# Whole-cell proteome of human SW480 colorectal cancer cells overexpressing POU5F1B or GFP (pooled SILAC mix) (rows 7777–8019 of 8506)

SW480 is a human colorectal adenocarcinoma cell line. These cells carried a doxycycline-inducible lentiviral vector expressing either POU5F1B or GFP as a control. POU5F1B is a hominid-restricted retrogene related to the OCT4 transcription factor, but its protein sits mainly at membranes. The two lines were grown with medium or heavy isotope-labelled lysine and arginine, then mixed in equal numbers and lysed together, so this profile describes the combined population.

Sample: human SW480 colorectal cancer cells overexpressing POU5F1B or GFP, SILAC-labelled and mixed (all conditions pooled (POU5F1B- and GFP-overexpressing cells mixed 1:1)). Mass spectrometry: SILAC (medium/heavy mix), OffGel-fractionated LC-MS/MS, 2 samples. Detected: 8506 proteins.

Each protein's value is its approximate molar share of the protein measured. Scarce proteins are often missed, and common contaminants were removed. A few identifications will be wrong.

{"rank": 7777, "gene": "DMWD", "protein": "Dystrophia myotonica WD repeat-containing protein", "share (ppm)": 0.52}
{"rank": 7778, "gene": "PITPNM1", "protein": "Membrane-associated phosphatidylinositol transfer protein 1", "share (ppm)": 0.52}
{"rank": 7779, "gene": "ZNF330", "protein": "Zinc finger protein 330", "share (ppm)": 0.52}
{"rank": 7780, "gene": "ZCCHC14", "protein": "Zinc finger CCHC domain-containing protein 14", "share (ppm)": 0.52}
{"rank": 7781, "gene": "NDEL1", "protein": "Nuclear distribution protein nudE-like 1", "share (ppm)": 0.52}
{"rank": 7782, "gene": "TRIM7", "protein": "E3 ubiquitin-protein ligase TRIM7", "share (ppm)": 0.52}
{"rank": 7783, "gene": "CARMIL2", "protein": "Capping protein, Arp2/3 and myosin-I linker protein 2", "share (ppm)": 0.52}
{"rank": 7784, "gene": "ARMC5", "protein": "Armadillo repeat-containing protein 5", "share (ppm)": 0.52}
{"rank": 7785, "gene": "ENPP2", "protein": "Autotaxin", "share (ppm)": 0.52}
{"rank": 7786, "gene": "ZNF141", "protein": "Zinc finger protein 141", "share (ppm)": 0.51}
{"rank": 7787, "gene": "SULT1A4/SULT1A3", "protein": "Sulfotransferase 1A4", "share (ppm)": 0.51}
{"rank": 7788, "gene": "PITPNC1", "protein": "Cytoplasmic phosphatidylinositol transfer protein 1", "share (ppm)": 0.51}
{"rank": 7789, "gene": "EXO1", "protein": "Exonuclease 1", "share (ppm)": 0.51}
{"rank": 7790, "gene": "FBXL8", "protein": "F-box/LRR-repeat protein 8", "share (ppm)": 0.51}
{"rank": 7791, "gene": "RIN3", "protein": "Ras and Rab interactor 3", "share (ppm)": 0.51}
{"rank": 7792, "gene": "DOCK11", "protein": "Dedicator of cytokinesis protein 11", "share (ppm)": 0.51}
{"rank": 7793, "gene": "AP5M1", "protein": "AP-5 complex subunit mu-1", "share (ppm)": 0.51}
{"rank": 7794, "gene": "SLC25A26", "protein": "Mitochondrial S-adenosylmethionine carrier protein", "share (ppm)": 0.51}
{"rank": 7795, "gene": "PPFIBP2", "protein": "Liprin-beta-2", "share (ppm)": 0.51}
{"rank": 7796, "gene": "ALG14", "protein": "UDP-N-acetylglucosamine transferase subunit ALG14", "share (ppm)": 0.5}
{"rank": 7797, "gene": "TNRC18", "protein": "Trinucleotide repeat-containing gene 18 protein", "share (ppm)": 0.5}
{"rank": 7798, "gene": "TSPYL4", "protein": "Testis-specific Y-encoded-like protein 4", "share (ppm)": 0.5}
{"rank": 7799, "gene": "VGF", "protein": "Neurosecretory protein VGF", "share (ppm)": 0.5}
{"rank": 7800, "gene": "RFTN1", "protein": "Raftlin", "share (ppm)": 0.5}
{"rank": 7801, "gene": "ZDHHC18", "protein": "Palmitoyltransferase ZDHHC18", "share (ppm)": 0.5}
{"rank": 7802, "gene": "ZSWIM3", "protein": "Zinc finger SWIM domain-containing protein 3", "share (ppm)": 0.5}
{"rank": 7803, "gene": "PEAK1", "protein": "Inactive tyrosine-protein kinase PEAK1", "share (ppm)": 0.5}
{"rank": 7804, "gene": "FILIP1L", "protein": "Filamin A-interacting protein 1-like", "share (ppm)": 0.5}
{"rank": 7805, "gene": "TPCN2", "protein": "Two pore channel protein 2", "share (ppm)": 0.49}
{"rank": 7806, "gene": "CEP83", "protein": "Centrosomal protein of 83 kDa", "share (ppm)": 0.49}
{"rank": 7807, "gene": "DLX3", "protein": "Homeobox protein DLX-3", "share (ppm)": 0.49}
{"rank": 7808, "gene": "ENTPD5", "protein": "Nucleoside diphosphate phosphatase ENTPD5", "share (ppm)": 0.49}
{"rank": 7809, "gene": "SPIDR", "protein": "DNA repair-scaffolding protein", "share (ppm)": 0.49}
{"rank": 7810, "gene": "ZDBF2", "protein": "DBF4-type zinc finger-containing protein 2", "share (ppm)": 0.49}
{"rank": 7811, "gene": "MID2", "protein": "Probable E3 ubiquitin-protein ligase MID2", "share (ppm)": 0.49}
{"rank": 7812, "gene": "KLHL20", "protein": "Kelch-like protein 20", "share (ppm)": 0.49}
{"rank": 7813, "gene": "INVS", "protein": "Inversin", "share (ppm)": 0.49}
{"rank": 7814, "gene": "RHBDD1", "protein": "Rhomboid-related protein 4", "share (ppm)": 0.49}
{"rank": 7815, "gene": "ARSD", "protein": "Arylsulfatase D", "share (ppm)": 0.49}
{"rank": 7816, "gene": "TOPORS", "protein": "E3 ubiquitin-protein ligase Topors", "share (ppm)": 0.49}
{"rank": 7817, "gene": "PDE4A", "protein": "3',5'-cyclic-AMP phosphodiesterase 4A", "share (ppm)": 0.49}
{"rank": 7818, "gene": "STEAP2", "protein": "Metalloreductase STEAP2", "share (ppm)": 0.49}
{"rank": 7819, "gene": "TXNDC11", "protein": "Thioredoxin domain-containing protein 11", "share (ppm)": 0.49}
{"rank": 7820, "gene": "TICRR", "protein": "Treslin", "share (ppm)": 0.49}
{"rank": 7821, "gene": "CRACD", "protein": "Capping protein-inhibiting regulator of actin dynamics", "share (ppm)": 0.49}
{"rank": 7822, "gene": "WDR19", "protein": "WD repeat-containing protein 19", "share (ppm)": 0.48}
{"rank": 7823, "gene": "SLC36A4", "protein": "Neutral amino acid uniporter 4", "share (ppm)": 0.48}
{"rank": 7824, "gene": "SNX13", "protein": "Sorting nexin-13", "share (ppm)": 0.48}
{"rank": 7825, "gene": "RIPK4", "protein": "Receptor-interacting serine/threonine-protein kinase 4", "share (ppm)": 0.48}
{"rank": 7826, "gene": "ZBTB3", "protein": "Zinc finger and BTB domain-containing protein 3", "share (ppm)": 0.48}
{"rank": 7827, "gene": "HSPA1L", "protein": "Heat shock 70 kDa protein 1-like", "share (ppm)": 0.48}
{"rank": 7828, "gene": "FERRY3", "protein": "Ferry endosomal RAB5 effector complex subunit 3", "share (ppm)": 0.48}
{"rank": 7829, "gene": "IGSF3", "protein": "Immunoglobulin superfamily member 3", "share (ppm)": 0.48}
{"rank": 7830, "gene": "ZBTB24", "protein": "Zinc finger and BTB domain-containing protein 24", "share (ppm)": 0.48}
{"rank": 7831, "gene": "ARHGAP39", "protein": "Rho GTPase-activating protein 39", "share (ppm)": 0.48}
{"rank": 7832, "gene": "ALS2CL", "protein": "ALS2 C-terminal-like protein", "share (ppm)": 0.47}
{"rank": 7833, "gene": "STARD13", "protein": "StAR-related lipid transfer protein 13", "share (ppm)": 0.47}
{"rank": 7834, "gene": "IRF7", "protein": "Interferon regulatory factor 7", "share (ppm)": 0.47}
{"rank": 7835, "gene": "AKT3", "protein": "RAC-gamma serine/threonine-protein kinase", "share (ppm)": 0.47}
{"rank": 7836, "gene": "WSB2", "protein": "WD repeat and SOCS box-containing protein 2", "share (ppm)": 0.47}
{"rank": 7837, "gene": "MANEA", "protein": "Glycoprotein endo-alpha-1,2-mannosidase", "share (ppm)": 0.47}
{"rank": 7838, "gene": "KLHL22", "protein": "Kelch-like protein 22", "share (ppm)": 0.47}
{"rank": 7839, "gene": "SEMA3B", "protein": "Semaphorin-3B", "share (ppm)": 0.47}
{"rank": 7840, "gene": "ZNF224", "protein": "Zinc finger protein 224", "share (ppm)": 0.47}
{"rank": 7841, "gene": "TPST1", "protein": "Protein-tyrosine sulfotransferase 1", "share (ppm)": 0.47}
{"rank": 7842, "gene": "CERK", "protein": "Ceramide kinase", "share (ppm)": 0.47}
{"rank": 7843, "gene": "FBXW8", "protein": "F-box/WD repeat-containing protein 8", "share (ppm)": 0.47}
{"rank": 7844, "gene": "ZNF672", "protein": "Zinc finger protein 672", "share (ppm)": 0.47}
{"rank": 7845, "gene": "ZNF160", "protein": "Zinc finger protein 160", "share (ppm)": 0.47}
{"rank": 7846, "gene": "METTL22", "protein": "Methyltransferase-like protein 22", "share (ppm)": 0.47}
{"rank": 7847, "gene": "SHPRH", "protein": "E3 ubiquitin-protein ligase SHPRH", "share (ppm)": 0.46}
{"rank": 7848, "gene": "SEMA3A", "protein": "Semaphorin-3A", "share (ppm)": 0.46}
{"rank": 7849, "gene": "PACS2", "protein": "Phosphofurin acidic cluster sorting protein 2", "share (ppm)": 0.46}
{"rank": 7850, "gene": "TPCN1", "protein": "Two pore channel protein 1", "share (ppm)": 0.46}
{"rank": 7851, "gene": "RAB36", "protein": "Ras-related protein Rab-36", "share (ppm)": 0.46}
{"rank": 7852, "gene": "ARSB", "protein": "Arylsulfatase B", "share (ppm)": 0.46}
{"rank": 7853, "gene": "DOT1L", "protein": "Histone-lysine N-methyltransferase, H3 lysine-79 specific", "share (ppm)": 0.46}
{"rank": 7854, "gene": "TENT4A", "protein": "Terminal nucleotidyltransferase 4A", "share (ppm)": 0.46}
{"rank": 7855, "gene": "RUBCN", "protein": "Run domain Beclin-1-interacting and cysteine-rich domain-containing protein", "share (ppm)": 0.45}
{"rank": 7856, "gene": "CCHCR1", "protein": "Coiled-coil alpha-helical rod protein 1", "share (ppm)": 0.45}
{"rank": 7857, "gene": "TRIM68", "protein": "E3 ubiquitin-protein ligase TRIM68", "share (ppm)": 0.45}
{"rank": 7858, "gene": "ZNF286A", "protein": "Zinc finger protein 286A", "share (ppm)": 0.45}
{"rank": 7859, "gene": "FBXL17", "protein": "F-box/LRR-repeat protein 17", "share (ppm)": 0.45}
{"rank": 7860, "gene": "FNIP1", "protein": "Folliculin-interacting protein 1", "share (ppm)": 0.45}
{"rank": 7861, "gene": "SLC25A28", "protein": "Mitoferrin-2", "share (ppm)": 0.45}
{"rank": 7862, "gene": "ROBO1", "protein": "Roundabout homolog 1", "share (ppm)": 0.45}
{"rank": 7863, "gene": "MAP3K8", "protein": "Mitogen-activated protein kinase kinase kinase 8", "share (ppm)": 0.45}
{"rank": 7864, "gene": "ULK4", "protein": "Serine/threonine-protein kinase ULK4", "share (ppm)": 0.45}
{"rank": 7865, "gene": "VAT1L", "protein": "Synaptic vesicle membrane protein VAT-1 homolog-like", "share (ppm)": 0.45}
{"rank": 7866, "gene": "NCKAP5L", "protein": "Nck-associated protein 5-like", "share (ppm)": 0.44}
{"rank": 7867, "gene": "TMEM260", "protein": "Protein O-mannosyl-transferase TMEM260", "share (ppm)": 0.44}
{"rank": 7868, "gene": "SLC66A3", "protein": "Solute carrier family 66 member 3", "share (ppm)": 0.44}
{"rank": 7869, "gene": "SIMC1", "protein": "SUMO-interacting motif-containing protein 1", "share (ppm)": 0.44}
{"rank": 7870, "gene": "SULF2", "protein": "Extracellular sulfatase Sulf-2", "share (ppm)": 0.44}
{"rank": 7871, "gene": "ZNF275", "protein": "Zinc finger protein 275", "share (ppm)": 0.44}
{"rank": 7872, "gene": "CEACAM21", "protein": "Cell adhesion molecule CEACAM21", "share (ppm)": 0.44}
{"rank": 7873, "gene": "ADAM22", "protein": "Disintegrin and metalloproteinase domain-containing protein 22", "share (ppm)": 0.44}
{"rank": 7874, "gene": "KLHL36", "protein": "Kelch-like protein 36", "share (ppm)": 0.44}
{"rank": 7875, "gene": "JMJD8", "protein": "JmjC domain-containing protein 8", "share (ppm)": 0.44}
{"rank": 7876, "gene": "SLC9A7", "protein": "Sodium/hydrogen exchanger 7", "share (ppm)": 0.43}
{"rank": 7877, "gene": "SNX16", "protein": "Sorting nexin-16", "share (ppm)": 0.43}
{"rank": 7878, "gene": "FBH1", "protein": "F-box DNA helicase 1", "share (ppm)": 0.43}
{"rank": 7879, "gene": "ADAM19", "protein": "Disintegrin and metalloproteinase domain-containing protein 19", "share (ppm)": 0.43}
{"rank": 7880, "gene": "ZNF486", "protein": "Zinc finger protein 486", "share (ppm)": 0.43}
{"rank": 7881, "gene": "LRMDA", "protein": "Leucine-rich melanocyte differentiation-associated protein", "share (ppm)": 0.42}
{"rank": 7882, "gene": "TMEM242", "protein": "Transmembrane protein 242", "share (ppm)": 0.42}
{"rank": 7883, "gene": "SPRED2", "protein": "Sprouty-related, EVH1 domain-containing protein 2", "share (ppm)": 0.42}
{"rank": 7884, "gene": "EPHB3", "protein": "Ephrin type-B receptor 3", "share (ppm)": 0.42}
{"rank": 7885, "gene": "GSTA1/GSTA2", "protein": "Glutathione S-transferase A1", "share (ppm)": 0.42}
{"rank": 7886, "gene": "MEIS1", "protein": "Homeobox protein Meis1", "share (ppm)": 0.42}
{"rank": 7887, "gene": "TMEM131L", "protein": "Transmembrane protein 131-like", "share (ppm)": 0.42}
{"rank": 7888, "gene": "CEP164", "protein": "Centrosomal protein of 164 kDa", "share (ppm)": 0.42}
{"rank": 7889, "gene": "SLX4IP", "protein": "Protein SLX4IP", "share (ppm)": 0.42}
{"rank": 7890, "gene": "KCTD6", "protein": "BTB/POZ domain-containing protein KCTD6", "share (ppm)": 0.42}
{"rank": 7891, "gene": "ZBTB44", "protein": "Zinc finger and BTB domain-containing protein 44", "share (ppm)": 0.42}
{"rank": 7892, "gene": "BTBD7", "protein": "BTB/POZ domain-containing protein 7", "share (ppm)": 0.42}
{"rank": 7893, "gene": "ZNF600", "protein": "Zinc finger protein 600", "share (ppm)": 0.41}
{"rank": 7894, "gene": "MIB2", "protein": "E3 ubiquitin-protein ligase MIB2", "share (ppm)": 0.41}
{"rank": 7895, "gene": "NPHP3", "protein": "Nephrocystin-3", "share (ppm)": 0.41}
{"rank": 7896, "gene": "TRIM62", "protein": "E3 ubiquitin-protein ligase TRIM62", "share (ppm)": 0.41}
{"rank": 7897, "gene": "SYNM", "protein": "Synemin", "share (ppm)": 0.41}
{"rank": 7898, "gene": "CAMKK1", "protein": "Calcium/calmodulin-dependent protein kinase kinase 1", "share (ppm)": 0.41}
{"rank": 7899, "gene": "ULBP3", "protein": "UL16-binding protein 3", "share (ppm)": 0.41}
{"rank": 7900, "gene": "SNTA1", "protein": "Alpha-1-syntrophin", "share (ppm)": 0.4}
{"rank": 7901, "gene": "ZNF595", "protein": "Zinc finger protein 595", "share (ppm)": 0.4}
{"rank": 7902, "gene": "WDFY3", "protein": "WD repeat and FYVE domain-containing protein 3", "share (ppm)": 0.4}
{"rank": 7903, "gene": "HSD17B2", "protein": "17-beta-hydroxysteroid dehydrogenase type 2", "share (ppm)": 0.4}
{"rank": 7904, "gene": "DENND4B", "protein": "DENN domain-containing protein 4B", "share (ppm)": 0.4}
{"rank": 7905, "gene": "IFT140", "protein": "Intraflagellar transport protein 140 homolog", "share (ppm)": 0.4}
{"rank": 7906, "gene": "PRPF40B", "protein": "Pre-mRNA-processing factor 40 homolog B", "share (ppm)": 0.4}
{"rank": 7907, "gene": "NFIL3", "protein": "Nuclear factor interleukin-3-regulated protein", "share (ppm)": 0.4}
{"rank": 7908, "gene": "BBS9", "protein": "Protein PTHB1", "share (ppm)": 0.4}
{"rank": 7909, "gene": "KLHL15", "protein": "Kelch-like protein 15", "share (ppm)": 0.4}
{"rank": 7910, "gene": "ENOX2", "protein": "Ecto-NOX disulfide-thiol exchanger 2", "share (ppm)": 0.4}
{"rank": 7911, "gene": "FSD1L", "protein": "FSD1-like protein", "share (ppm)": 0.4}
{"rank": 7912, "gene": "INPP4B", "protein": "Inositol polyphosphate 4-phosphatase type II", "share (ppm)": 0.4}
{"rank": 7913, "gene": "NEU3", "protein": "Sialidase-3", "share (ppm)": 0.39}
{"rank": 7914, "gene": "ACAP3", "protein": "Arf-GAP with coiled-coil, ANK repeat and PH domain-containing protein 3", "share (ppm)": 0.39}
{"rank": 7915, "gene": "ZBTB1", "protein": "Zinc finger and BTB domain-containing protein 1", "share (ppm)": 0.39}
{"rank": 7916, "gene": "CASP8AP2", "protein": "CASP8-associated protein 2", "share (ppm)": 0.39}
{"rank": 7917, "gene": "GATA2/GATA3", "protein": "Endothelial transcription factor GATA-2", "share (ppm)": 0.39}
{"rank": 7918, "gene": "SRGAP1", "protein": "SLIT-ROBO Rho GTPase-activating protein 1", "share (ppm)": 0.39}
{"rank": 7919, "gene": "ENTPD2", "protein": "Ectonucleoside triphosphate diphosphohydrolase 2", "share (ppm)": 0.39}
{"rank": 7920, "gene": "ARHGAP21", "protein": "Rho GTPase-activating protein 21", "share (ppm)": 0.39}
{"rank": 7921, "gene": "NEK1", "protein": "Serine/threonine-protein kinase Nek1", "share (ppm)": 0.39}
{"rank": 7922, "gene": "CLMN", "protein": "Calmin", "share (ppm)": 0.39}
{"rank": 7923, "gene": "CEP152", "protein": "Centrosomal protein of 152 kDa", "share (ppm)": 0.39}
{"rank": 7924, "gene": "AEBP2", "protein": "Zinc finger protein AEBP2", "share (ppm)": 0.39}
{"rank": 7925, "gene": "HACD1", "protein": "Very-long-chain (3R)-3-hydroxyacyl-CoA dehydratase 1", "share (ppm)": 0.38}
{"rank": 7926, "gene": "ANXA8L1/ANXA8", "protein": "Annexin A8-like protein 1", "share (ppm)": 0.38}
{"rank": 7927, "gene": "RGS14", "protein": "Regulator of G-protein signaling 14", "share (ppm)": 0.38}
{"rank": 7928, "gene": "CLCN5", "protein": "H(+)/Cl(-) exchange transporter 5", "share (ppm)": 0.38}
{"rank": 7929, "gene": "ABCC10", "protein": "ATP-binding cassette sub-family C member 10", "share (ppm)": 0.38}
{"rank": 7930, "gene": "ZNF506", "protein": "Zinc finger protein 506", "share (ppm)": 0.38}
{"rank": 7931, "gene": "ELK1", "protein": "ETS domain-containing protein Elk-1", "share (ppm)": 0.38}
{"rank": 7932, "gene": "PRDM4", "protein": "PR domain zinc finger protein 4", "share (ppm)": 0.38}
{"rank": 7933, "gene": "USP54", "protein": "Ubiquitin carboxyl-terminal hydrolase 54", "share (ppm)": 0.38}
{"rank": 7934, "gene": "DENND5A", "protein": "DENN domain-containing protein 5A", "share (ppm)": 0.38}
{"rank": 7935, "gene": "ZSWIM9", "protein": "Uncharacterized protein ZSWIM9", "share (ppm)": 0.37}
{"rank": 7936, "gene": "MUTYH", "protein": "Adenine DNA glycosylase", "share (ppm)": 0.37}
{"rank": 7937, "gene": "SMIM11", "protein": "Small integral membrane protein 11", "share (ppm)": 0.37}
{"rank": 7938, "gene": "EXT1", "protein": "Exostosin-1", "share (ppm)": 0.37}
{"rank": 7939, "gene": "TLNRD1", "protein": "Talin rod domain-containing protein 1", "share (ppm)": 0.37}
{"rank": 7940, "gene": "STRIP2", "protein": "Striatin-interacting protein 2", "share (ppm)": 0.37}
{"rank": 7941, "gene": "RPS6KC1", "protein": "Ribosomal protein S6 kinase delta-1", "share (ppm)": 0.37}
{"rank": 7942, "gene": "CEP89", "protein": "Centrosomal protein of 89 kDa", "share (ppm)": 0.37}
{"rank": 7943, "gene": "ZNF616", "protein": "Zinc finger protein 616", "share (ppm)": 0.37}
{"rank": 7944, "gene": "BBS4", "protein": "BBSome complex member BBS4", "share (ppm)": 0.37}
{"rank": 7945, "gene": "CFD", "protein": "Complement factor D", "share (ppm)": 0.37}
{"rank": 7946, "gene": "HMGN1", "protein": "Non-histone chromosomal protein HMG-14", "share (ppm)": 0.37}
{"rank": 7947, "gene": "MAST3", "protein": "Microtubule-associated serine/threonine-protein kinase 3", "share (ppm)": 0.36}
{"rank": 7948, "gene": "COQ10B/COQ10A", "protein": "Coenzyme Q-binding protein COQ10 homolog B, mitochondrial", "share (ppm)": 0.36}
{"rank": 7949, "gene": "USPL1", "protein": "SUMO-specific isopeptidase USPL1", "share (ppm)": 0.36}
{"rank": 7950, "gene": "MORC4", "protein": "MORC family CW-type zinc finger protein 4", "share (ppm)": 0.36}
{"rank": 7951, "gene": "LRP4", "protein": "Low-density lipoprotein receptor-related protein 4", "share (ppm)": 0.36}
{"rank": 7952, "gene": "SNX21", "protein": "Sorting nexin-21", "share (ppm)": 0.36}
{"rank": 7953, "gene": "UGT1A3", "protein": "UDP-glucuronosyltransferase 1A3", "share (ppm)": 0.36}
{"rank": 7954, "gene": "TEAD3", "protein": "Transcriptional enhancer factor TEF-5", "share (ppm)": 0.36}
{"rank": 7955, "gene": "KIAA0753", "protein": "Protein moonraker", "share (ppm)": 0.36}
{"rank": 7956, "gene": "FBLN7", "protein": "Fibulin-7", "share (ppm)": 0.36}
{"rank": 7957, "gene": "TKTL1", "protein": "Transketolase-like protein 1", "share (ppm)": 0.36}
{"rank": 7958, "gene": "KMT2C", "protein": "Histone-lysine N-methyltransferase 2C", "share (ppm)": 0.35}
{"rank": 7959, "gene": "BAHD1", "protein": "Bromo adjacent homology domain-containing 1 protein", "share (ppm)": 0.35}
{"rank": 7960, "gene": "VPS13B", "protein": "Intermembrane lipid transfer protein VPS13B", "share (ppm)": 0.35}
{"rank": 7961, "gene": "CBARP", "protein": "Voltage-dependent calcium channel beta subunit-associated regulatory protein", "share (ppm)": 0.35}
{"rank": 7962, "gene": "FAM43A", "protein": "Protein FAM43A", "share (ppm)": 0.35}
{"rank": 7963, "gene": "RXYLT1", "protein": "Ribitol-5-phosphate xylosyltransferase 1", "share (ppm)": 0.35}
{"rank": 7964, "gene": "SGSM3", "protein": "Small G protein signaling modulator 3", "share (ppm)": 0.35}
{"rank": 7965, "gene": "INSR", "protein": "Insulin receptor", "share (ppm)": 0.35}
{"rank": 7966, "gene": "CTIF", "protein": "CBP80/20-dependent translation initiation factor", "share (ppm)": 0.35}
{"rank": 7967, "gene": "DNMT3B", "protein": "DNA (cytosine-5)-methyltransferase 3B", "share (ppm)": 0.35}
{"rank": 7968, "gene": "TRDMT1", "protein": "tRNA (cytosine(38)-C(5))-methyltransferase", "share (ppm)": 0.35}
{"rank": 7969, "gene": "ARSK", "protein": "Arylsulfatase K", "share (ppm)": 0.35}
{"rank": 7970, "gene": "TMEM163", "protein": "Transmembrane protein 163", "share (ppm)": 0.34}
{"rank": 7971, "gene": "TATDN2", "protein": "3'-5' RNA nuclease TATDN2", "share (ppm)": 0.34}
{"rank": 7972, "gene": "POLK", "protein": "DNA polymerase kappa", "share (ppm)": 0.34}
{"rank": 7973, "gene": "POLR3H", "protein": "DNA-directed RNA polymerase III subunit RPC8", "share (ppm)": 0.34}
{"rank": 7974, "gene": "ZNF483", "protein": "Zinc finger protein 483", "share (ppm)": 0.34}
{"rank": 7975, "gene": "SENP7", "protein": "Sentrin-specific protease 7", "share (ppm)": 0.34}
{"rank": 7976, "gene": "PDP2", "protein": "[Pyruvate dehydrogenase [acetyl-transferring]]-phosphatase 2, mitochondrial", "share (ppm)": 0.34}
{"rank": 7977, "gene": "RAPGEF1", "protein": "Rap guanine nucleotide exchange factor 1", "share (ppm)": 0.34}
{"rank": 7978, "gene": "ZNF607", "protein": "Zinc finger protein 607", "share (ppm)": 0.34}
{"rank": 7979, "gene": "WWC3", "protein": "Protein WWC3", "share (ppm)": 0.34}
{"rank": 7980, "gene": "KMT5A", "protein": "N-lysine methyltransferase KMT5A", "share (ppm)": 0.34}
{"rank": 7981, "gene": "DOCK8", "protein": "Dedicator of cytokinesis protein 8", "share (ppm)": 0.33}
{"rank": 7982, "gene": "ZNF250", "protein": "Zinc finger protein 250", "share (ppm)": 0.33}
{"rank": 7983, "gene": "TADA2A", "protein": "Transcriptional adapter 2-alpha", "share (ppm)": 0.33}
{"rank": 7984, "gene": "TRPV4", "protein": "Transient receptor potential cation channel subfamily V member 4", "share (ppm)": 0.33}
{"rank": 7985, "gene": "ZBTB38", "protein": "Zinc finger and BTB domain-containing protein 38", "share (ppm)": 0.33}
{"rank": 7986, "gene": "PRODH", "protein": "Proline dehydrogenase 1, mitochondrial", "share (ppm)": 0.33}
{"rank": 7987, "gene": "ZNF7", "protein": "Zinc finger protein 7", "share (ppm)": 0.33}
{"rank": 7988, "gene": "NR2F1", "protein": "COUP transcription factor 1", "share (ppm)": 0.33}
{"rank": 7989, "gene": "PAK6", "protein": "Serine/threonine-protein kinase PAK 6", "share (ppm)": 0.33}
{"rank": 7990, "gene": "ZNF503", "protein": "Zinc finger protein 503", "share (ppm)": 0.33}
{"rank": 7991, "gene": "SULT1E1", "protein": "Sulfotransferase 1E1", "share (ppm)": 0.33}
{"rank": 7992, "gene": "JPH2", "protein": "Junctophilin-2", "share (ppm)": 0.32}
{"rank": 7993, "gene": "CEP104", "protein": "Centrosomal protein of 104 kDa", "share (ppm)": 0.32}
{"rank": 7994, "gene": "PHYHIPL", "protein": "Phytanoyl-CoA hydroxylase-interacting protein-like", "share (ppm)": 0.32}
{"rank": 7995, "gene": "FAM193B", "protein": "Protein FAM193B", "share (ppm)": 0.32}
{"rank": 7996, "gene": "ITGB3", "protein": "Integrin beta-3", "share (ppm)": 0.32}
{"rank": 7997, "gene": "ZNF91", "protein": "Zinc finger protein 91", "share (ppm)": 0.32}
{"rank": 7998, "gene": "MIIP", "protein": "Migration and invasion-inhibitory protein", "share (ppm)": 0.32}
{"rank": 7999, "gene": "PLAT", "protein": "Tissue-type plasminogen activator", "share (ppm)": 0.32}
{"rank": 8000, "gene": "ADCY6", "protein": "Adenylate cyclase type 6", "share (ppm)": 0.32}
{"rank": 8001, "gene": "HSPG2", "protein": "Basement membrane-specific heparan sulfate proteoglycan core protein", "share (ppm)": 0.32}
{"rank": 8002, "gene": "DMD", "protein": "Dystrophin", "share (ppm)": 0.32}
{"rank": 8003, "gene": "LRP10", "protein": "Low-density lipoprotein receptor-related protein 10", "share (ppm)": 0.32}
{"rank": 8004, "gene": "PCGF5", "protein": "Polycomb group RING finger protein 5", "share (ppm)": 0.31}
{"rank": 8005, "gene": "LAT2", "protein": "Linker for activation of T-cells family member 2", "share (ppm)": 0.31}
{"rank": 8006, "gene": "PGAP1", "protein": "GPI inositol-deacylase", "share (ppm)": 0.31}
{"rank": 8007, "gene": "UROC1", "protein": "Urocanate hydratase", "share (ppm)": 0.31}
{"rank": 8008, "gene": "ZBED4", "protein": "Zinc finger BED domain-containing protein 4", "share (ppm)": 0.31}
{"rank": 8009, "gene": "CLEC11A", "protein": "C-type lectin domain family 11 member A", "share (ppm)": 0.3}
{"rank": 8010, "gene": "FGD6", "protein": "FYVE, RhoGEF and PH domain-containing protein 6", "share (ppm)": 0.3}
{"rank": 8011, "gene": "DLC1", "protein": "Rho GTPase-activating protein 7", "share (ppm)": 0.3}
{"rank": 8012, "gene": "ZGRF1", "protein": "5'-3' DNA helicase ZGRF1", "share (ppm)": 0.3}
{"rank": 8013, "gene": "C1orf159", "protein": "Uncharacterized protein C1orf159", "share (ppm)": 0.3}
{"rank": 8014, "gene": "DYNC2H1", "protein": "Cytoplasmic dynein 2 heavy chain 1", "share (ppm)": 0.3}
{"rank": 8015, "gene": "CNTFR", "protein": "Ciliary neurotrophic factor receptor subunit alpha", "share (ppm)": 0.3}
{"rank": 8016, "gene": "HACE1", "protein": "E3 ubiquitin-protein ligase HACE1", "share (ppm)": 0.3}
{"rank": 8017, "gene": "CDR2", "protein": "Cerebellar degeneration-related protein 2", "share (ppm)": 0.3}
{"rank": 8018, "gene": "DAP", "protein": "Death-associated protein 1", "share (ppm)": 0.3}
{"rank": 8019, "gene": "ZFP64", "protein": "Zinc finger protein 64", "share (ppm)": 0.3}